Title: Mus musculus Bles03 (UPF0696 protein C11orf68 homolog) [Q8VD62]

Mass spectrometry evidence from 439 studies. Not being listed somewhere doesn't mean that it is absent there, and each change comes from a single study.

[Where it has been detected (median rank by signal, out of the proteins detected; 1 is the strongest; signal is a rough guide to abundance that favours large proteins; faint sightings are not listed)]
• cortical GFP-negative cells [no. 270 of 3200 (1 study)]
• olfactory bulb [no. 770 of 3600 (1 study)]
• C2C12 cells [no. 1300 of 6100 (2 studies, 1300 to 1400)]
• peripheral nerve [no. 1000 of 2900 (1 study)]
• nucleus accumbens [no. 1400 of 5400 (1 study)]
• primary myoblasts [no. 1500 of 6000 (1 study)]
• pelvis [no. 1500 of 6100 (1 study)]
• bEnd.3 cells [no. 1400 of 5300 (2 studies, 970 to 1900)]
• thymus [no. 1800 of 7800 (3 studies, 1400 to 2700)]
• forearm bone [no. 1600 of 6400 (1 study)]
• quadriceps muscle [no. 1400 of 4200 (2 studies, 1100 to 1600)]
• spleen T cells [no. 1200 of 3300 (1 study)]
• femur [no. 1700 of 6200 (1 study)]
• marginal zone B cells [no. 1500 of 4900 (1 study)]
• splenic marginal zone B cells [no. 1500 of 4900 (1 study)]
• sciatic nerve [no. 1700 of 6400 (5 studies, 1300 to 2300)]
• cortex [no. 1600 of 5400 (2 studies, 1000 to 2100)]
• midbrain [no. 1500 of 5100 (1 study)]
• dentate gyrus [no. 1300 of 3800 (2 studies, 810 to 1800)]
• kidney glomerulus [no. 2000 of 8800 (1 study)]
• dorsal root ganglion [no. 1900 of 7900 (3 studies, 1000 to 3400)]
• mast cells [no. 1800 of 6600 (1 study)]
• activated B cells [no. 2000 of 7800 (2 studies)]
• bone marrow [no. 2000 of 7600 (2 studies, 1900 to 2100)]
• astrocytes [no. 1900 of 6800 (2 studies, 1600 to 2200)]
• intestinal crypts [no. 1500 of 4100 (1 study)]
• paw skin [no. 2000 of 6900 (2 studies)]
• MEF cells [no. 1700 of 5100 (1 study)]
• corpus callosum [no. 1700 of 5100 (2 studies, 1700 to 1800)]
• tibialis anterior muscle [no. 1300 of 3000 (1 study)]
• small cell lung cancer cells [no. 1900 of 5700 (1 study)]
• mIMCD3 cells [no. 1800 of 5400 (1 study)]
• bone marrow inflammatory monocytes [no. 2000 of 6700 (1 study)]
• spleen B cells [no. 1900 of 5900 (2 studies, 1500 to 2300)]
• thoracic aorta [no. 2300 of 7900 (1 study)]
• Paneth cells (Mus musculus with Salmonella enterica) [no. 1700 of 4600 (1 study)]
• hypothalamus [no. 2000 of 6000 (7 studies, 420 to 2400)]
• Paneth cells [no. 1700 of 4600 (1 study)]
• aorta [no. 1700 of 4400 (3 studies, 1200 to 2000)]
• hippocampus [no. 1700 of 4400 (33 studies, middle half 1400 to 2400)]
• oocytes [no. 1800 of 4700 (2 studies, 1300 to 2300)]
• spleen [no. 2200 of 7000 (10 studies, middle half 2000 to 2400)]
• gonadal adipose tissue [no. 2100 of 6400 (1 study)]
• large intestine [no. 2300 of 7300 (1 study)]
• calvarial osteoblasts [no. 1900 of 4800 (1 study)]
• cerebral cortex [no. 2100 of 6500 (10 studies, middle half 1800 to 2500)]
• naive CD4+ T cells [no. 1700 of 3800 (3 studies, 1300 to 1700)]
• microglia [no. 2100 of 6100 (8 studies, middle half 1900 to 2800)]
• podocytes [no. 2300 of 7400 (1 study)]
• C2C12 myotubes [no. 1700 of 3800 (3 studies, 1500 to 4200)]
• pancreas [no. 2300 of 7400 (2 studies, 2200 to 2500)]
• brain [no. 2100 of 5800 (33 studies, middle half 1600 to 2600)]
• subcutaneous white adipose tissue [no. 2100 of 6100 (3 studies, 2100 to 2500)]
• lung [no. 2200 of 6600 (11 studies, middle half 2000 to 3500)]
• AML12 cells [no. 1700 of 4100 (3 studies, 1400 to 2100)]
• stomach [no. 2400 of 7700 (3 studies, 2300 to 3900)]
• glomeruli [no. 2700 of 9700 (1 study)]
• neuroblastoma tumor [no. 2500 of 8200 (2 studies, 2000 to 3000)]
• activated CD4+ T cells [no. 1900 of 4600 (2 studies, 1700 to 2100)]
• spinal cord [no. 1600 of 3500 (3 studies, 1600 to 2100)]
• epididymal white adipose tissue [no. 2300 of 6700 (2 studies)]
• skeletal muscle [no. 1700 of 3700 (10 studies, middle half 1600 to 2100)]
• dentate gyrus granule cell layer [no. 1700 of 3700 (1 study)]
• lung adenocarcinoma cells [no. 2100 of 5500 (1 study)]
• cultured microglia [no. 2400 of 7000 (1 study)]
• brainstem [no. 2000 of 5000 (2 studies, 1900 to 2100)]
• NCU10K cells [no. 1700 of 3600 (1 study)]
• embryonic fibroblasts [no. 2300 of 6400 (19 studies, middle half 2200 to 2400)]
• LLC cells [no. 2100 of 5500 (1 study)]
• soleus muscle [no. 2000 of 4900 (4 studies, 1600 to 2500)]
• spinal cord neural stem cells [no. 2100 of 5400 (1 study)]
• cerebellum [no. 1800 of 3600 (9 studies, middle half 1100 to 1900)]
• muscle stem cells [no. 2200 of 5900 (2 studies, 2000 to 2400)]
• nucleus pulposus [no. 1900 of 4300 (1 study)]
• hippocampal neurons [no. 2500 of 7300 (2 studies, 1400 to 3600)]
• rectus femoris muscle [no. 1500 of 2700 (1 study)]
• mammary tumor cells [no. 1500 of 2700 (1 study)]
• pancreatic cancer cells [no. 2500 of 7100 (1 study)]
• retina [no. 2200 of 5400 (6 studies, 1600 to 2600)]
• CD4+ T cells [no. 2500 of 7100 (7 studies, 940 to 3600)]
• colon [no. 2600 of 7500 (5 studies, 1600 to 4000)]
• gastrocnemius muscle [no. 1900 of 3800 (4 studies, 1700 to 2200)]
• γδT17 cells [no. 2400 of 6100 (1 study)]
• tenocytes [no. 2400 of 6200 (1 study)]
• thalamus [no. 2900 of 8800 (1 study)]
• MIN6 cells [no. 2800 of 8300 (1 study)]
• forebrain [no. 2700 of 7600 (1 study)]
• hippocampal CA pyramidal cell layer [no. 1900 of 3800 (1 study)]
• neural retina [no. 2500 of 6200 (2 studies, 1900 to 3000)]
• small intestine [no. 2600 of 6900 (1 study)]
• cardiac outflow tract [no. 2500 of 6200 (1 study)]
• subcutaneous adipose tissue [no. 2500 of 6200 (2 studies, 2000 to 2900)]
• glomerulus [no. 2700 of 7400 (2 studies, 1700 to 3800)]
• frontal cortex [no. 2100 of 4200 (1 study)]
• visceral adipose tissue [no. 2500 of 6300 (2 studies, 2100 to 3000)]
• ovary [no. 2700 of 6900 (2 studies, 2300 to 3000)]
• pancreatic islets [no. 2700 of 7200 (4 studies, 2200 to 4700)]
• NIH-3T3 cells [no. 2600 of 6800 (3 studies, 1600 to 3300)]
• adipose tissue [no. 2600 of 6500 (1 study)]
• lung fibroblasts [no. 2700 of 7100 (1 study)]
• neocortex [no. 2300 of 5100 (1 study)]
• proximal colon [no. 2500 of 5900 (1 study)]
• peritoneal mast cells [no. 2300 of 4700 (1 study)]
• forebrain excitatory neurons [no. 2300 of 4700 (1 study)]
• calvaria [no. 2200 of 4600 (1 study)]
• fibroblasts [no. 3000 of 7900 (1 study)]
• immortalized bone marrow-derived macrophages [no. 2400 of 5100 (3 studies, 1700 to 3700)]
• primary neurons [no. 3200 of 9200 (1 study)]
• reprogrammed hepatocytes [no. 2100 of 3800 (1 study)]
• embryonic cerebral cortex [no. 2600 of 6200 (2 studies, 1600 to 3700)]
• B16-F10 cells [no. 2900 of 7400 (1 study)]
• prefrontal cortex [no. 2500 of 5600 (4 studies, 1500 to 3600)]
• CD8+ T cells [no. 2900 of 7100 (7 studies, 1400 to 5100)]
• induced regulatory T cells [no. 2100 of 3800 (1 study)]
• spinal cord macrophages [no. 3100 of 8400 (1 study)]
• Th17 cells [no. 2700 of 6000 (1 study)]
• preosteoclasts [no. 2600 of 5600 (1 study)]
• distal colon [no. 2700 of 6000 (1 study)]
• peritoneal macrophages [no. 2900 of 6800 (1 study)]
• bone marrow-derived macrophages [no. 2800 of 6200 (7 studies, 1700 to 4200)]
• testis [no. 3000 of 7200 (5 studies, 2100 to 3400)]
• brain endothelial cells [no. 2800 of 6400 (2 studies, 2000 to 3600)]
• striatum [no. 2600 of 5400 (6 studies, 1600 to 3400)]
• E0771 cells [no. 2700 of 6000 (1 study)]
• pancreatic epithelial cells [no. 2600 of 5400 (1 study)]
• B cells [no. 2900 of 6800 (2 studies, 2000 to 3900)]
• natural killer cells [no. 2400 of 4600 (2 studies, 2200 to 2700)]
• cortical neurons [no. 2800 of 5800 (6 studies, 1200 to 3600)]
• spermatogonia [no. 2800 of 5900 (2 studies, 2200 to 3500)]
• lung tumor [no. 2700 of 5500 (1 study)]
• Hoxb8-derived macrophages [no. 2600 of 5100 (2 studies, 2600 to 2700)]
• cortical thymic epithelial cells [no. 2000 of 2900 (1 study)]
• kidney [no. 3000 of 6600 (13 studies, middle half 2700 to 3300)]
• splenic red pulp macrophages [no. 3000 of 6400 (1 study)]
• gonadal white adipocytes [no. 3200 of 7600 (1 study)]
• ML-1 cells [no. 3100 of 7000 (1 study)]
• spinal cord stem cell cultures [no. 2600 of 4900 (1 study)]
• liver sinusoidal endothelial cells [no. 3000 of 6500 (1 study)]
• muscle [no. 2200 of 3500 (2 studies, 2200 to 2300)]
• peritoneal exudate cells [no. 2600 of 4700 (1 study)]
• lung neutrophils [no. 2400 of 4000 (2 studies, 2000 to 2800)]
• preMegE bone marrow progenitors [no. 2500 of 4200 (1 study)]
• RAW264.7 cells [no. 2800 of 5300 (3 studies, 2500 to 3300)]
• Ba/F3 cells [no. 2800 of 5300 (2 studies, 2100 to 3500)]
• heart [no. 2600 of 4800 (16 studies, middle half 2400 to 2800)]
• CGR8 cells [no. 3000 of 6000 (1 study)]
• hematopoietic progenitor cells [no. 3100 of 6600 (1 study)]
• Hepa 1-6 cells [no. 3400 of 7800 (1 study)]
• somites [no. 3400 of 7500 (1 study)]
• left atrium [no. 2900 of 5500 (1 study)]
• sublingual gland [no. 2400 of 3900 (1 study)]
• iKras PDAC cells [no. 2800 of 5100 (1 study)]
• pericytes [no. 2800 of 5000 (1 study)]
• right atrium [no. 2900 of 5500 (1 study)]
• submandibular gland [no. 2500 of 3900 (1 study)]
• round spermatids [no. 3100 of 6100 (2 studies, 2800 to 3400)]
• CLU177 cells [no. 2600 of 4100 (1 study)]
• ileum [no. 3100 of 6100 (1 study)]
• anterior presomitic mesoderm [no. 3500 of 7500 (1 study)]
• Th2 cells [no. 3400 of 7200 (2 studies, 3400 to 3500)]
• skin fibroblasts [no. 3000 of 5400 (1 study)]
• brown adipose tissue [no. 3200 of 6000 (4 studies, 2700 to 3500)]
• embryonic stem cells [no. 3100 of 5900 (12 studies, middle half 3100 to 3400)]
• cardiomyocytes [no. 3100 of 5800 (2 studies, 2700 to 3600)]
• liver [no. 3100 of 5700 (42 studies, middle half 2700 to 3500)]
• left ventricle [no. 2900 of 4900 (3 studies, 2400 to 3400)]
• pluripotent stem cells [no. 3500 of 7000 (1 study)]
• posterior presomitic mesoderm [no. 3600 of 7400 (1 study)]
• T cells [no. 3400 of 6800 (2 studies, 3200 to 3700)]
• blood myeloid cells [no. 3300 of 6000 (1 study)]
• IMG microglial cells [no. 3700 of 7700 (2 studies, 2900 to 4500)]
• right ventricle [no. 3000 of 5000 (2 studies)]
• LM3 cells [no. 3200 of 5800 (1 study)]
• cortical astrocytes [no. 3500 of 6500 (1 study)]
• diaphragm [no. 3400 of 6100 (1 study)]
• intestine [no. 3800 of 7800 (2 studies, 3700 to 3900)]
• lymph node T cells [no. 3600 of 7000 (1 study)]
• preCFU-E bone marrow progenitors [no. 2900 of 4400 (1 study)]
• bone marrow pro/pre-B cells [no. 2800 of 4200 (1 study)]
• lineage-negative bone marrow cells [no. 2800 of 4000 (1 study)]
• cultured hippocampal neurons [no. 2900 of 4400 (1 study)]
• kidney tubules [no. 3400 of 6100 (2 studies, 3200 to 3700)]
• AML cells [no. 3300 of 5600 (1 study)]
• spermatocytes [no. 3800 of 7000 (1 study)]
• BV-2 cells [no. 4100 of 8100 (1 study)]
• hepatocytes [no. 4100 of 7700 (2 studies, 2900 to 5200)]
• MutuDC cells [no. 3700 of 6400 (1 study)]
• mini-oocytes [no. 3600 of 6000 (1 study)]
• colon (Mus musculus with Citrobacter rodentium) [no. 3200 of 4700 (1 study)]
• retinal progenitor cells [no. 3200 of 4700 (1 study)]
• Hoxb8 progenitor cells [no. 3300 of 4800 (1 study)]
• cytotoxic T cells [no. 3900 of 6600 (5 studies, 3500 to 4100)]
• head [no. 3700 of 5800 (1 study)]
• J774A.1 cells [no. 3800 of 5900 (1 study)]
• BMA3.1A7 cells [no. 3700 of 5500 (1 study)]
• intestinal epithelial cells [no. 4300 of 7300 (1 study)]
• N9 microglia [no. 4200 of 6300 (1 study)]
• colon epithelial cells [no. 4400 of 6800 (3 studies, 3200 to 5000)]
• blood progenitor cells [no. 5000 of 8300 (1 study)]
• NSC-34 cells [no. 4400 of 6300 (1 study)]
• embryo head [no. 4900 of 7400 (1 study)]

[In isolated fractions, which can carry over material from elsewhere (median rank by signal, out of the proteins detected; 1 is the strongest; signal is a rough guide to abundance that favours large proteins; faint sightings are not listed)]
• mesothelial cells, cytosol [no. 490 of 4200 (1 study)]
• small intestinal epithelial cells, cytosol [no. 800 of 4900 (1 study)]
• skeletal muscle, soluble fraction [no. 680 of 3100 (1 study)]
• hepatic stellate cells, cytosol [no. 720 of 3100 (1 study)]
• bone marrow, cytoplasm [no. 1100 of 7300 (1 study)]
• hippocampus, cytosol [no. 1300 of 7800 (1 study)]
• cerebral cortex, cytosol [no. 1400 of 8200 (1 study)]
• C2C12 cells, cytoplasm [no. 1400 of 6900 (1 study)]
• bone marrow neutrophils, neutrophil extracellular traps [no. 1400 of 4600 (1 study)]
• cerebral cortex, synaptosomes [no. 2100 of 8100 (1 study)]

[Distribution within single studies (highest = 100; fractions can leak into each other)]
• thymus 100, spleen 93, lung 37
• cultured microglia 100, microglia 78, BV-2 cells 24
• brain 100, lung 59, subcutaneous white adipose tissue 59, gonadal adipose tissue 58, down to liver 31
• fractions of neural stem cells: cytosol 100, whole 53, nucleus 13

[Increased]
• secreted proteins in concentrated culture supernatant of mouse 9091 pancreatic cancer cells; trametinib plus nintedanib (3 days) vs untreated: 1.9x (n=3)
• C2C12 mouse myotubes; sorafenib vs DMSO: 1.6x (n=3)
• cerebellum of adult mice; insulin glargine vs vehicle, in Atm knockout: 1.5x (n=3)
• mouse embryonic stem cell-derived gastruloids; 120 h vs 0 h: 1.5x (n=3)
• whole lenses of postnatal day 1 C57BL/6J mice vs whole lenses of embryonic day 15.5 C57BL/6J mice; postnatal day 1 vs embryonic day 15.5, wild type: 1.4x (n=3)
• mouse macrophages in culture; Neisseria OMVs (50 µg/mL, 24 h) vs PBS: 1.8x (n=3)

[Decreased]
• CD19+ B cells sorted from lymph nodes of adult C57BL/6 mice; LPS and IL-4 (24 h) vs naive: 1.7x (n=3)
• splenic CD23+ B cells from mice, purified and stimulated in vitro; TLR9 ligand added vs none, in wild-type B cells stimulated with anti-IgM and anti-CD40: 1.4x (n=4)
• splenic CD23+ B cells from mice, purified and stimulated in vitro; TLR9 ligand added vs none, in Rock1 knockout B cells stimulated with anti-IgM and anti-CD40: 1.4x (n=4)
• B cells purified from lymph nodes of adult C57BL/6 mice; anti-CD40 + IL-4 (40 h) vs naive: 2.5x (n=3)
• B cells purified from lymph nodes of adult C57BL/6 mice; anti-IgM (40 h) vs naive: 3x (n=3)
• B cells purified from lymph nodes of adult C57BL/6 mice; anti-IgM + anti-CD40 (40 h) vs naive: 4.4x (n=3)
• B cells purified from lymph nodes of adult C57BL/6 mice; anti-IgM + anti-CD40 + IL-4 (40 h) vs naive: 3.8x (n=3)
• B cells purified from lymph nodes of adult C57BL/6 mice; anti-IgM + IL-4 (40 h) vs naive: 3x (n=3)
• primary CD4+ T cells from mice transduced with an empty vector; CD3/CD28 activation for 24 h vs non-stimulated, empty vector: 1.8x (n=4)
• primary CD4+ T cells from mice transduced with an empty vector; CD3/CD28 activation for 48 h vs non-stimulated, empty vector: 2.1x (n=4)
• CD8+ T cells from wild-type mice; CD3/CD28 stimulation for 48 h vs not stimulated, Foxk1 knockout: 2.7x (n=4)
• EpCAM+ colonic epithelial cells sorted from distal colon of C57BL/6 mice; wild-type C. rodentium-attached cells (6 dpi) vs uninfected: 2.1x (n=3)
• EpCAM+ colonic epithelial cells sorted from distal colon of C57BL/6 mice; CRM12 C. rodentium-attached cells (6 dpi) vs uninfected: 1.9x (n=3)
• mouse embryonic fibroblasts and early iPSC colonies during reprogramming with Yamanaka factors; CYLD-deficient vs wild-type, day 4 of reprogramming: 2.1x (n=3)
• immortalized mouse macrophages with CRISPR MARCKS knockout; LPS (24 h) vs untreated, in MARCKS knockout cells: 1.8x (n=3)
• intestinal epithelial cells isolated from the colon of mice; wild-type Citrobacter rodentium infection vs uninfected: 1.7x (n=2)
• mouse embryonic fibroblast (MEF) cells; osmotic stress (sucrose 450 mosm/L, 24 h) vs control medium, both mock transfected: 2.4x (n=5)
• naive CD4+ T cells purified from spleens of mice; 24 h activation with anti-CD3/CD28 vs resting, young mice: 2.7x (n=3)
• oocytes isolated from mouse ovaries; postnatal day 21 vs day 15: 2.1x (n=6)

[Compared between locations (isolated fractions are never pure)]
• extracellular vesicles from mouse 4T1 breast cancer cells; MoVes vs small EVs: 2.4x higher (n=3)
• Mus musculus; brain capillary fraction vs whole brain lysate: quantified only in whole brain (n=4)
• Mus musculus; isolated brain endothelial cells vs full brain tissue: 2.3x lower (n=4)
• Mus musculus; dorsal spinal cord vs dorsal root ganglia: 1.6x higher (n=6)
• Mus musculus; kidney vs brain: 1.6x lower (n=2)
• Mus musculus nuclear extract; kidney vs liver, ZT4: 4.1x higher (n=3)
• Mus musculus nuclear extract; kidney vs liver, ZT7: 2.6x higher (n=3)
• heart tissue of mice; left atrium vs left ventricle: 2x higher (n=3)
• Mus musculus; liver vs brain: 1.7x lower (n=2)
• Mus musculus nuclear extract; lung vs liver, ZT7: 3.9x higher (n=3)
• mouse neural stem cells; nucleus vs whole cell input: 3.7x lower (n=4)
• mouse neural stem cells; nucleus vs cytosol: 6.6x lower (n=4)
• Mus musculus; pDC vs cDC1: 2.4x higher (n=4)
• Mus musculus; pDC vs cDC2: 1.7x higher (n=4)

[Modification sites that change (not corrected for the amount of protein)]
• S36 phosphorylation (Q8VD62): quiescent primary lung fibroblasts from mice, grown to confluence in culture; 32 °C vs 37 °C, both in 350 mOsm/l medium: 1.4x lower (n=2)